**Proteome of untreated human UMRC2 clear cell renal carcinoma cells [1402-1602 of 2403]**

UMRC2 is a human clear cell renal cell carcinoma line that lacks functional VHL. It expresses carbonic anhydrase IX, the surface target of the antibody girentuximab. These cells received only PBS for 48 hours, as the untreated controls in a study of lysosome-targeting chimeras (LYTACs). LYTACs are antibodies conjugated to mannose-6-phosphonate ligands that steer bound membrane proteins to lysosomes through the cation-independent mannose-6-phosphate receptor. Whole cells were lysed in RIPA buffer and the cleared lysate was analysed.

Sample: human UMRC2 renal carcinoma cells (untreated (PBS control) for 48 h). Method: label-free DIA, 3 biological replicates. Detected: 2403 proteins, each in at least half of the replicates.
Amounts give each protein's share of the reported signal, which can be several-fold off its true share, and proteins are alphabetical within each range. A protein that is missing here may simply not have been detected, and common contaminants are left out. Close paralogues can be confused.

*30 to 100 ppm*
ABCF3 (ATP-binding cassette sub-family F member 3); ACOT13 (Acyl-coenzyme A thioesterase 13); ACOT2/ACOT1 (Acyl-coenzyme A thioesterase 2, mitochondrial); ACSM2B (Acyl-coenzyme A synthetase ACSM2B, mitochondrial); ADD1 (Alpha-adducin); AIP (AH receptor-interacting protein); ALDH3A2 (Aldehyde dehydrogenase family 3 member A2); ANKZF1 (tRNA endonuclease ANKZF1); ANP32E (Acidic leucine-rich nuclear phosphoprotein 32 family member E); AP3B1 (AP-3 complex subunit beta-1); ARHGEF2 (Rho guanine nucleotide exchange factor 2); ATOX1 (Copper transport protein ATOX1); ATP2B1 (Plasma membrane calcium-transporting ATPase 1); BCLAF1 (Bcl-2-associated transcription factor 1); BIRC6 (Dual E2 ubiquitin-conjugating enzyme/E3 ubiquitin-protein ligase BIRC6); BROX (BRO1 domain-containing protein BROX); BTF3 (Transcription factor BTF3); CAB39 (Calcium-binding protein 39); CARM1 (Histone-arginine methyltransferase CARM1); CARMIL1 (F-actin-uncapping protein LRRC16A); CASP8 (Caspase-8); CC2D1B (Coiled-coil and C2 domain-containing protein 1B); CDC5L (Cell division cycle 5-like protein); CHLSN (Protein cholesin); CIAPIN1 (Anamorsin); CLIP1 (CAP-Gly domain-containing linker protein 1); CLPTM1 (Putative lipid scramblase CLPTM1); COPS2 (COP9 signalosome complex subunit 2).
COPS3 (COP9 signalosome complex subunit 3); COPS5 (COP9 signalosome complex subunit 5); COPS6 (COP9 signalosome complex subunit 6); COPS8 (COP9 signalosome complex subunit 8); COX5B (Cytochrome c oxidase subunit 5B, mitochondrial); COX6B1 (Cytochrome c oxidase subunit 6B1); CPSF7 (Cleavage and polyadenylation specificity factor subunit 7); CPT1A (Carnitine O-palmitoyltransferase 1, liver isoform); CRAT (Carnitine O-acetyltransferase); CRK (Adapter molecule crk); CSNK2A2 (Casein kinase II subunit alpha'); CTBP1 (C-terminal-binding protein 1); CTH (Cystathionine gamma-lyase); DBR1 (Lariat debranching enzyme); DDRGK1 (DDRGK domain-containing protein 1); DIS3 (Exosome complex exonuclease RRP44); DKC1 (H/ACA ribonucleoprotein complex subunit DKC1); DNMT1 (DNA (cytosine-5)-methyltransferase 1); DPP7 (Dipeptidyl peptidase 2); DPYSL3 (Dihydropyrimidinase-related protein 3); EARS2 (Nondiscriminating glutamyl-tRNA synthetase EARS2, mitochondrial); ECI2 (Enoyl-CoA delta isomerase 2); EIF2AK2 (Interferon-induced, double-stranded RNA-activated protein kinase); ENAH (Protein enabled homolog); EPB41L3 (Band 4.1-like protein 3); EPS15 (Epidermal growth factor receptor substrate 15); ERAP2 (Endoplasmic reticulum aminopeptidase 2); FAF1 (FAS-associated factor 1).
FAM50A (Protein FAM50A); FASTKD2 (FAST kinase domain-containing protein 2, mitochondrial); FLOT2 (Flotillin-2); GAR1 (H/ACA ribonucleoprotein complex subunit 1); GHITM (Growth hormone-inducible transmembrane protein); GMFB (Glia maturation factor beta); GNAS (Guanine nucleotide-binding protein G(s) subunit alpha isoforms short); GOLGA3 (Golgin subfamily A member 3); HCFC1 (Host cell factor 1); HEBP1 (Heme-binding protein 1); HMGCL (Hydroxymethylglutaryl-CoA lyase, mitochondrial); HSPA14 (Heat shock 70 kDa protein 14); IDH3B (Isocitrate dehydrogenase [NAD] subunit beta, mitochondrial); IFI16 (Gamma-interferon-inducible protein 16); IGF2BP2 (Insulin-like growth factor 2 mRNA-binding protein 2); IPO9 (Importin-9); JPT1 (Jupiter microtubule associated homolog 1); KPNA6 (Importin subunit alpha-7); KYAT3 (Kynurenine--oxoglutarate transaminase 3); LAMC1 (Laminin subunit gamma-1); LCLAT1 (Lysocardiolipin acyltransferase 1); LPCAT3 (Lysophospholipid acyltransferase 5); LPP (Lipoma-preferred partner); LRBA (Lipopolysaccharide-responsive and beige-like anchor protein); LRPAP1 (Alpha-2-macroglobulin receptor-associated protein); LRRC40 (Leucine-rich repeat-containing protein 40); LSM12 (Protein LSM12); LSM2 (U6 snRNA-associated Sm-like protein LSm2).
LSS (Lanosterol synthase); LUC7L3 (Luc7-like protein 3); MAPK1 (Mitogen-activated protein kinase 1); MCAT (Malonyl-CoA-acyl carrier protein transacylase, mitochondrial); MCU (Calcium uniporter protein, mitochondrial); MMS19 (MMS19 nucleotide excision repair protein homolog); MPST (3-mercaptopyruvate sulfurtransferase); MRPL1 (Large ribosomal subunit protein uL1m); MRPL12 (Large ribosomal subunit protein bL12m); MRPL19 (Large ribosomal subunit protein bL19m); MRPL39 (Large ribosomal subunit protein mL39); MRPL47 (Large ribosomal subunit protein uL29m); MRPL49 (Large ribosomal subunit protein mL49); MRPL58 (Large ribosomal subunit protein mL62); MRPS28 (Small ribosomal subunit protein bS1m); MRPS9 (Small ribosomal subunit protein uS9m); MRTO4 (mRNA turnover protein 4 homolog); MSI2 (RNA-binding protein Musashi homolog 2); MTCH1 (Mitochondrial carrier homolog 1); MTPN (Myotrophin); MYL1/MYL3 (Myosin light chain 1/3, skeletal muscle isoform); NAA25 (N-alpha-acetyltransferase 25, NatB auxiliary subunit); NAXE (NAD(P)H-hydrate epimerase); NCAPH (Condensin complex subunit 2); NDUFA13 (NADH dehydrogenase [ubiquinone] 1 alpha subcomplex subunit 13); NDUFB3 (NADH dehydrogenase [ubiquinone] 1 beta subcomplex subunit 3); NEK9 (Serine/threonine-protein kinase Nek9); NNT (NAD(P) transhydrogenase, mitochondrial).
NT5DC1 (5'-nucleotidase domain-containing protein 1); NUP107 (Nuclear pore complex protein Nup107); NUP133 (Nuclear pore complex protein Nup133); NUP160 (Nuclear pore complex protein Nup160); NUP50 (Nuclear pore complex protein Nup50); OPLAH (5-oxoprolinase); OSBPL9 (Oxysterol-binding protein-related protein 9); PAFAH1B3 (Platelet-activating factor acetylhydrolase IB subunit alpha1); PAPSS2 (Bifunctional 3'-phosphoadenosine 5'-phosphosulfate synthase 2); PDE12 (2',5'-phosphodiesterase 12); PDS5A (Sister chromatid cohesion protein PDS5 homolog A); PELP1 (Proline-, glutamic acid- and leucine-rich protein 1); PES1 (Pescadillo homolog); PIN4 (Peptidyl-prolyl cis-trans isomerase NIMA-interacting 4); PITPNB (Phosphatidylinositol transfer protein beta isoform); PLCG1 (1-phosphatidylinositol 4,5-bisphosphate phosphodiesterase gamma-1); PNKP (Bifunctional polynucleotide phosphatase/kinase); POLD1 (DNA polymerase delta catalytic subunit); POLR2B (DNA-directed RNA polymerase II subunit RPB2); POLR2H (DNA-directed RNA polymerases I, II, and III subunit RPABC3); PPID (Peptidyl-prolyl cis-trans isomerase D); PPP1R12A (Protein phosphatase 1 regulatory subunit 12A); PPP3CA (Protein phosphatase 3 catalytic subunit alpha); PPP6R3 (Serine/threonine-protein phosphatase 6 regulatory subunit 3); PRKAR1A (cAMP-dependent protein kinase type I-alpha regulatory subunit); PRPF6 (Pre-mRNA-processing factor 6); PRPSAP1 (Phosphoribosyl pyrophosphate synthase-associated protein 1); PSMD8 (26S proteasome non-ATPase regulatory subunit 8).
PSME2 (Proteasome activator complex subunit 2); PSMG1 (Proteasome assembly chaperone 1); PTPN11 (Tyrosine-protein phosphatase non-receptor type 11); PYCR2 (Pyrroline-5-carboxylate reductase 2); QKI (KH domain-containing RNA-binding protein QKI); RABL6 (Rab-like protein 6); RAE1 (mRNA export factor RAE1); RBBP4 (Histone-binding protein RBBP4); RBM47 (RNA-binding protein 47); RELA (Transcription factor p65); RHPN2 (Rhophilin-2); RLIG1 (RNA ligase 1); RNASET2 (Ribonuclease T2); RNF14 (E3 ubiquitin-protein ligase RNF14); RPA3 (Replication protein A 14 kDa subunit); RRAGC (Ras-related GTP-binding protein C); RRP12 (RRP12-like protein); RRS1 (Ribosome biogenesis regulatory protein homolog); RTCA (RNA 3'-terminal phosphate cyclase); SBDS (Ribosome maturation protein SBDS); SCARB2 (Lysosome membrane protein 2); SCYL1 (N-terminal kinase-like protein); SDCBP (Syntenin-1); SEC24A (Protein transport protein Sec24A); SEH1L (Nucleoporin SEH1); SEPTIN10 (Septin-10); SEPTIN11 (Septin-11); SF3A2 (Splicing factor 3A subunit 2).
SLC25A4 (ADP/ATP translocase 1); SMAD3 (Mothers against decapentaplegic homolog 3); SNRPC (U1 small nuclear ribonucleoprotein C); SOAT1 (Sterol O-acyltransferase 1); SPTLC1 (Serine palmitoyltransferase 1); SRSF10/SRSF12 (Serine/arginine-rich splicing factor 10); SSR3 (Translocon-associated protein subunit gamma); STAU2 (Double-stranded RNA-binding protein Staufen homolog 2); STUB1 (E3 ubiquitin-protein ligase CHIP); TBC1D9B (TBC1 domain family member 9B); THOC2 (THO complex subunit 2); TJP1 (Tight junction protein 1); TM9SF2 (Transmembrane 9 superfamily member 2); TM9SF4 (Transmembrane 9 superfamily member 4); TMEM165 (Putative divalent cation/proton antiporter TMEM165); TOLLIP (Toll-interacting protein); TRAF2 (TNF receptor-associated factor 2); TRIP6 (Thyroid receptor-interacting protein 6); TYMS (Thymidylate synthase); U2SURP (U2 snRNP-associated SURP motif-containing protein); UBE2Z (Ubiquitin-conjugating enzyme E2 Z); UBLCP1 (Ubiquitin-like domain-containing CTD phosphatase 1); UQCR10 (Cytochrome b-c1 complex subunit 9); USP8 (Ubiquitin carboxyl-terminal hydrolase 8); VPS18 (Vacuolar protein sorting-associated protein 18 homolog); VPS29 (Vacuolar protein sorting-associated protein 29); VTA1 (Vacuolar protein sorting-associated protein VTA1 homolog); WASL (Actin nucleation-promoting factor WASL).
WBP2 (WW domain-binding protein 2); WDR5 (WD repeat-containing protein 5); YARS2 (Tyrosine--tRNA ligase, mitochondrial); YBX3 (Y-box-binding protein 3); ZC3H15 (Zinc finger CCCH domain-containing protein 15).